Syringin

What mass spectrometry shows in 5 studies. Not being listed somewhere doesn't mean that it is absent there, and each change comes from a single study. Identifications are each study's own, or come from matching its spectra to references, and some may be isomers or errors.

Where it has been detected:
• seedling (Brassica napus with Plasmodiophora brassicae): 1 study
• fruit (Eriobotrya japonica): 1 study
• edible part (Lactuca sativa): 1 study
• leaf (Oryza sativa): 1 study
• fruit (Prunus armeniaca): 1 study